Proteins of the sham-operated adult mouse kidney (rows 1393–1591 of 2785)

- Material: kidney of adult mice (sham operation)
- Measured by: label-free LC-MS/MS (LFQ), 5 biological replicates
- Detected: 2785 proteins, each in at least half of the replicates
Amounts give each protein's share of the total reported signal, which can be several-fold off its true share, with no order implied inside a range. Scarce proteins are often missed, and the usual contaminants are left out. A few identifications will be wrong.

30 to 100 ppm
- Annexin A1 (Anxa1)
- AP-2 complex subunit sigma (Ap2s1)
- Methylthioribulose-1-phosphate dehydratase (Apip)
- ATP synthase peripheral stalk subunit F6, mitochondrial (Atp5pf)
- V-type proton ATPase 16 kDa proteolipid subunit c (Atp6v0c)
- Basal cell adhesion molecule (Bcam)
- Protein BRICK1 (Brk1)
- Transcription factor BTF3 homolog 4 (Btf3l4)
- CD81 antigen (Cd81)
- Hsp90 co-chaperone Cdc37 (Cdc37)
- Ceramide synthase 2 (Cers2)
- Charged multivesicular body protein 4b (Chmp4b)
- Clathrin interactor 1 (Clint1)
- Clusterin (Clu)
- Protein canopy homolog 2 (Cnpy2)
- Collagen alpha-1(XIV) chain (Col14a1)
- NADPH-dependent 3-demethoxyubiquinone 3-hydroxylase, mitochondrial (Coq7)
- Casein kinase II subunit alpha (Csnk2a1)
- Casein kinase II subunit beta (Csnk2b)
- Cysteine and glycine-rich protein 1 (Csrp1)
- Cytochrome P450 2A4 (Cyp2a4/Cyp2a5)
- ATP-dependent RNA helicase DDX3Y (Ddx3y)
- ATP-dependent RNA helicase DHX15 (Dhx15)
- DnaJ homolog subfamily B member 11 (Dnajb11)
- Cytoplasmic dynein 1 light intermediate chain 1 (Dync1li1)
- Eukaryotic translation initiation factor 3 subunit J-A (Eif3j1/Eif3j2)
- Eukaryotic translation initiation factor 4H (Eif4h)
- Elongin-B (Elob)
- ER membrane protein complex subunit 1 (Emc1)
- Endonuclease G, mitochondrial (Endog)
- Band 4.1-like protein 3 (Epb41l3)
- Epithelial cell adhesion molecule (Epcam)
- Protein FAM151A (Fam151a)
- Protein FAM210A (Fam210a)
- Fatty acyl-CoA reductase 1 (Far1)
- Trifunctional purine biosynthetic protein adenosine-3 (Gart)
- ATPase GET3 (Get3)
- PDZ domain-containing protein GIPC2 (Gipc2)
- Guanine nucleotide-binding protein G(i) subunit alpha-1 (Gnai1)
- Insulin-degrading enzyme (Ide)
- Isopentenyl-diphosphate Delta-isomerase 1 (Idi1)
- Interleukin enhancer-binding factor 2 (Ilf2)
- Integrin beta-6 (Itgb6)
- ADP-ribose glycohydrolase MACROD1 (Macrod1)
- Matrin-3 (Matr3)
- NADP-dependent malic enzyme, mitochondrial (Me3)
- Mitochondrial inner membrane protein Mpv17 (Mpv17)
- Myeloid-derived growth factor (Mydgf)
- Myosin regulatory light chain 12B (Myl12b)
- Neuroplastin (Nptn)
- Nuclear mitotic apparatus protein 1 (Numa1)
- OCIA domain-containing protein 1 (Ociad1)
- Obg-like ATPase 1 (Ola1)
- Optic atrophy 3 protein homolog (Opa3)
- Platelet-activating factor acetylhydrolase 2, cytoplasmic (Pafah2)
- Protein PALS2 (Pals2)
- [Pyruvate dehydrogenase (acetyl-transferring)] kinase isozyme 2, mitochondrial (Pdk2)
- Peroxisomal membrane protein 11A (Pex11a)
- Profilin-2 (Pfn2)
- Plectin (Plec)
- Pyridoxine-5'-phosphate oxidase (Pnpo)
- 5'-AMP-activated protein kinase catalytic subunit alpha-2 (Prkaa2)
- cAMP-dependent protein kinase catalytic subunit alpha (Prkaca)
- 26S proteasome non-ATPase regulatory subunit 4 (Psmd4)
- Geranylgeranyl transferase type-2 subunit alpha (Rabggta)
- Ran-specific GTPase-activating protein (Ranbp1)
- Mitochondrial Rho GTPase 1 (Rhot1)
- Protein S100-A11 (S100a11)
- Selenocysteine lyase (Scly)
- SEC24 homolog C, COPII coat complex component (Sec24c)
- Translocation protein SEC62 (Sec62)
- Alpha-1-antitrypsin 1-4 (Serpina1d)
- Solute carrier family 12 member 6 (Slc12a6)
- Monocarboxylate transporter 1 (Slc16a1)
- Mitochondrial glutamate carrier 1 (Slc25a22)
- Solute carrier family 25 member 45 (Slc25a45)
- Solute carrier family 2, facilitated glucose transporter member 2 (Slc2a2)
- Y+L amino acid transporter 1 (Slc7a7)
- Small integral membrane protein 1 (Smim1)
- U1 small nuclear ribonucleoprotein A (Snrpa)
- Translational activator of cytochrome c oxidase 1 (Taco1)
- Trimethyllysine dioxygenase, mitochondrial (Tmlhe)

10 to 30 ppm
- Arylacetamide deacetylase (Aadac)
- Alanine--tRNA ligase, cytoplasmic (Aars1)
- sn-1-specific diacylglycerol lipase ABHD11 (Abhd11)
- Acyl-Coenzyme A dehydrogenase family, member 12 (Acad12)
- Acyl-CoA synthetase short-chain family member 3, mitochondrial (Acss3)
- Acylglycerol kinase, mitochondrial (Agk)
- Activator of 90 kDa heat shock protein ATPase homolog 1 (Ahsa1)
- Allograft inflammatory factor 1-like (Aif1l)
- Aldo-keto reductase family 1 member C18 (Akr1c18)
- Angiopoietin-related protein 7 (Angptl7)
- Rabankyrin-5 (Ankfy1)
- Apoptosis inhibitor 5 (Api5)
- Apolipoprotein C-I (Apoc1)
- Atlastin-3 (Atl3)
- Complement component C9 (C9)
- Calcium-binding protein 39 (Cab39)
- PAT complex subunit CCDC47 (Ccdc47)
- CD9 antigen (Cd9)
- Cofilin-2 (Cfl2)
- Chloride intracellular channel protein 5 (Clic5)
- COP9 signalosome complex subunit 3 (Cops3)
- Heme A synthase COX15 (Cox15)
- Copine-3 (Cpne3)
- Serine/threonine-protein phosphatase CPPED1 (Cpped1)
- Complement component receptor 1-like protein (Cr1l)
- Cold shock domain-containing protein E1 (Csde1)
- Src substrate cortactin (Cttn)
- Small ribosomal subunit protein mS29 (Dap3)
- DAZ-associated protein 1 (Dazap1)
- Putative hydrolase DDAH2 (Ddah2)
- Deoxyribose-phosphate aldolase (Dera)
- 5-hydroxymethyl-dUMP N-hydrolase (Dnph1)
- Eukaryotic translation initiation factor 5 (Eif5)
- Peptidyl-prolyl cis-trans isomerase FKBP3 (Fkbp3)
- Glutamate carboxypeptidase 2 (Folh1)
- Beta-1,3-galactosyl-O-glycosyl-glycoprotein beta-1,6-N-acetylglucosaminyltransferase (Gcnt1)
- Guanine nucleotide-binding protein subunit alpha-13 (Gna13)
- Glypican-4 (Gpc4)
- Glycerol-3-phosphate dehydrogenase 1-like protein (Gpd1l)
- Histone H1.1 (H1-1)
- Non-histone chromosomal protein HMG-17 (Hmgn2)
- Heme oxygenase 2 (Hmox2)
- Heterochromatin protein 1-binding protein 3 (Hp1bp3)
- Heat shock 70 kDa protein 12A (Hspa12a)
- E3 ubiquitin-protein ligase HUWE1 (Huwe1)
- Immunoglobulin heavy constant gamma 1 (G1m marker) (Ighg1)
- Inositol-3-phosphate synthase 1 (Isyna1)
- Inter alpha-trypsin inhibitor, heavy chain 4 (Itih4)
- Kinesin light chain 4 (Klc4)
- GTPase KRas (Kras)
- Trans-L-3-hydroxyproline dehydratase (L3hypdh)
- Leucine--tRNA ligase, cytoplasmic (Lars1)
- Lon protease homolog 2, peroxisomal (Lonp2)
- Lysophospholipase-like protein 1 (Lyplal1)
- Core histone macro-H2A.2 (Macroh2a2)
- Microtubule-associated protein RP/EB family member 1 (Mapre1)
- MARCKS-related protein (Marcksl1)
- Methionine adenosyltransferase 2 subunit beta (Mat2b)
- Sucrase-isomaltase, intestinal (Mgam)
- Glutathione S-transferase 3, mitochondrial (Mgst3)
- Methylmalonic aciduria type A homolog, mitochondrial (Mmaa)
- Ribosome-recycling factor, mitochondrial (Mrrf)
- Cytochrome b (Mt-Cyb)
- Major vault protein (Mvp)
- c-Myc-binding protein (Mycbp)
- Nicotinate phosphoribosyltransferase (Naprt)
- Nck-associated protein 1 (Nckap1)
- Neurofibromin (Nf1)
- Ribosyldihydronicotinamide dehydrogenase [quinone] (Nqo2)
- Cytosolic purine 5'-nucleotidase (Nt5c2)
- Ornithine decarboxylase (Odc1)
- Oxysterol-binding protein-related protein 8 (Osbpl8)
- Osteoclast-stimulating factor 1 (Ostf1)
- Mitochondrial inner membrane protein OXA1L (Oxa1l)
- Ig heavy chain V region AC38 205.12 (P06330)
- Protein mono-ADP-ribosyltransferase PARP3 (Parp3)
- Prenylcysteine oxidase 1 (Pcyox1)
- Ethanolamine-phosphate cytidylyltransferase (Pcyt2)
- 14 kDa phosphohistidine phosphatase (Phpt1)
- Phytanoyl-CoA dioxygenase domain-containing protein 1 (Phyhd1)
- Phosphatidylinositol 5-phosphate 4-kinase type-2 gamma (Pip4k2c)
- Phosphomannomutase 2 (Pmm2)
- Polyribonucleotide nucleotidyltransferase 1, mitochondrial (Pnpt1)
- Phosphopantothenate--cysteine ligase (Ppcs)
- Prolyl endopeptidase (Prep)
- Serine/threonine-protein phosphatase 2A activator (Ptpa)
- Queuosine 5'-phosphate N-glycosylase/hydrolase (QNG1)
- N-acylglucosamine 2-epimerase (Renbp)
- Mitochondrial Rho GTPase 2 (Rhot2)
- E3 ubiquitin-protein ligase RNF181 (Rnf181)
- Small ribosomal subunit protein eS28 (Rps28)
- Signal peptidase complex catalytic subunit SEC11A (Sec11a)
- Vesicle-trafficking protein SEC22b (Sec22b)
- Serine hydrolase-like protein (Serhl)
- S-phase kinase-associated protein 1 (Skp1)
- Solute carrier family 12 member 3 (Slc12a3)
- Solute carrier family 12 member 7 (Slc12a7)
- Sodium-dependent phosphate transport protein 1 (Slc17a1)
- Solute carrier family 22 member 7 (Slc22a7)
- Solute carrier family 25 member 16 (Slc25a16)
- U1 small nuclear ribonucleoprotein 70 kDa (Snrnp70)
- Small nuclear ribonucleoprotein Sm D1 (Snrpd1)
- Extracellular superoxide dismutase [Cu-Zn] (Sod3)
- Signal recognition particle subunit SRP72 (Srp72)
- Translocon-associated protein subunit alpha (Ssr1)
- Stomatin-like protein 2, mitochondrial (Stoml2)
- Syntaxin-7 (Stx7)
- Talin-2 (Tln2)
- Transmembrane 9 superfamily member 4 (Tm9sf4)
- Transmembrane emp24 domain-containing protein 9 (Tmed9)
- Mitochondrial import receptor subunit TOM20 homolog (Tomm20)
- Mitochondrial import receptor subunit TOM22 homolog (Tomm22)
- Tubulin beta-2B chain (Tubb2b)
- Ubiquitin-like modifier-activating enzyme 5 (Uba5)
- NEDD8-conjugating enzyme Ubc12 (Ube2m)
- Ubiquitin carboxyl-terminal hydrolase isozyme L3 (Uchl3/Uchl4)
- Ubiquitin carboxyl-terminal hydrolase 9X (Usp9x)